Title: Sirt2 NAD-dependent protein deacetylase sirtuin-2 in Rattus norvegicus

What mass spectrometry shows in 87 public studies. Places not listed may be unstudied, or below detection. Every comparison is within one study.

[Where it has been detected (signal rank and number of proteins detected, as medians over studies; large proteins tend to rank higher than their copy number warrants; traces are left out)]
- trigeminal ganglion [no. 53 of 4800 (1 study)]
- spinal cord [no. 90 of 5500 (4 studies, 77 to 240)]
- cerebellar white matter [no. 99 of 4900 (1 study)]
- cerebral cortex [no. 150 of 3900 (1 study)]
- frontal cortex [no. 220 of 5800 (2 studies, 190 to 240)]
- nucleus accumbens [no. 240 of 5900 (2 studies, 210 to 270)]
- neocortex [no. 180 of 3300 (1 study)]
- hippocampus [no. 220 of 4000 (11 studies, middle half 170 to 310)]
- oligodendrocyte precursor cells [no. 230 of 3400 (1 study)]
- spinal dorsal horn [no. 180 of 1700 (1 study)]
- brain [no. 260 of 3000 (8 studies, middle half 160 to 380)]
- lateral septum [no. 320 of 3800 (1 study)]
- spermatids [no. 350 of 4200 (1 study)]
- medial prefrontal cortex [no. 370 of 4500 (1 study)]
- spermatocytes [no. 380 of 4300 (1 study)]
- cerebellum molecular layer [no. 450 of 5100 (1 study)]
- medial amygdala [no. 460 of 4500 (1 study)]
- cochlea [no. 430 of 2000 (1 study)]
- visual cortex [no. 520 of 1900 (1 study)]
- retina [no. 420 of 690 (1 study)]
- cerebrospinal fluid [no. 530 of 990 (1 study)]
- Sertoli cells [no. 1200 of 4400 (1 study)]
- testis [no. 1000 of 3000 (4 studies, 770 to 1400)]
- NR8383 cells [no. 1200 of 3700 (2 studies, 690 to 1600)]
- NR8383 macrophages [no. 730 of 1300 (1 study)]
- left ventricle [no. 1600 of 5400 (1 study)]
- right ventricle [no. 1700 of 5300 (1 study)]
- right atrium [no. 1800 of 5700 (1 study)]
- heart [no. 1700 of 4500 (6 studies, 1000 to 2000)]
- PC12 cells [no. 1400 of 2900 (2 studies, 1100 to 1700)]
- cortical neurons [no. 1500 of 3300 (2 studies, 1200 to 1800)]
- kidney tubules [no. 2000 of 5900 (1 study)]
- left atrium [no. 2000 of 5600 (1 study)]
- kidney [no. 1900 of 5100 (5 studies, 1700 to 2200)]
- INS-1 832/13 cells [no. 1600 of 3200 (1 study)]
- liver [no. 1800 of 3700 (7 studies, 1700 to 2600)]
- thymus [no. 1800 of 3800 (1 study)]
- neurointermediate lobe of pituitary [no. 2500 of 7400 (2 studies, 2300 to 2800)]
- skeletal muscle [no. 1700 of 3400 (1 study)]
- INS-1E cells [no. 3000 of 10000 (1 study)]
- heart ventricle [no. 1400 of 2100 (1 study)]
- heart left ventricle [no. 1800 of 3300 (4 studies, 800 to 1800)]
- cardiac fibroblasts [no. 1600 of 2800 (1 study)]
- glomerulus [no. 2400 of 6200 (1 study)]
- cardiomyocytes [no. 2000 of 4000 (3 studies, 1800 to 2400)]
- ovary [no. 1600 of 2400 (1 study)]
- lung [no. 2400 of 5100 (3 studies, 1800 to 3700)]
- RCS cells [no. 1900 of 3400 (1 study)]
- spleen [no. 1800 of 2600 (1 study)]
- cultured neuronal cells [no. 2800 of 6300 (1 study)]
- submandibular gland [no. 2400 of 4700 (1 study)]
- bone marrow mesenchymal stromal cells [no. 3300 of 7300 (1 study)]
- primitive heart tube [no. 3800 of 7100 (1 study)]
- heart primordium [no. 4200 of 7200 (1 study)]

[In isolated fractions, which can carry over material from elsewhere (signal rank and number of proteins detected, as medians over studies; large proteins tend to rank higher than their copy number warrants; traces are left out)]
- hippocampus, synaptoneurosomes [no. 200 of 3800 (1 study)]
- frontal cortex, synaptosomes [no. 280 of 6700 (1 study)]
- striatum, membranes [no. 380 of 2400 (1 study)]
- prefrontal cortex, synaptosol [no. 230 of 850 (1 study)]
- brain, synaptic vesicles [no. 380 of 2300 (2 studies, 220 to 530)]
- hippocampus, synaptosomes [no. 370 of 2100 (1 study)]
- prefrontal cortex, non-synaptic mitochondria [no. 280 of 960 (1 study)]
- prefrontal cortex, synaptosomes [no. 480 of 1800 (1 study)]
- INS-1E cells, cytoplasm [no. 2000 of 6800 (1 study)]

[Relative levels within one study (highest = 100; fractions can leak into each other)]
- brain 100, testis 8, skeletal muscle 4, heart 2, down to lung 2
- testis 100, kidney 42, skeletal muscle 38, lung 27
- brain 100, testis 12, liver 5, kidney 5
- fractions of INS-1E cells: cytoplasm 100, whole 61, nucleus 15, membranes 10

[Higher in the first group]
- 7-day myotubes vs undifferentiated myoblasts, in membrane-enriched fraction of rat L6 myoblast cell line differentiated into myotubes: 1.3x (n=3)
- 6 days of differentiation vs undifferentiated, in primary oligodendrocyte precursor cells from neonatal rat cortex, differentiated in culture: 2.6x (n=2)

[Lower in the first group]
- NHE6 knockout vs wild type, in hippocampus of 8.5-month-old male rats: 1.7x (n=7)

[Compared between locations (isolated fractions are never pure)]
- brain vs liver, in Rattus norvegicus: 19x higher (n=3)
- membrane fraction vs total lysate, in Rattus norvegicus INS-1E cells: 6.6x lower (n=3)
- nucleus vs total lysate, in Rattus norvegicus INS-1E cells: 4.2x lower (n=3)
- liver vs brain, in Rattus norvegicus: 50x lower (n=8, technical repeats)
- lung vs kidney, in Rattus norvegicus: 1.7x lower (n=4)
- skeletal muscle vs heart, in Rattus norvegicus: 2.1x higher (n=8, technical repeats)
- testis vs liver, both fresh frozen, in Rattus norvegicus: 4.6x higher (n=4)
- testis vs kidney, in Rattus norvegicus: 2.5x higher (n=4)
- testis vs liver, in Rattus norvegicus: 2.3x higher (n=3)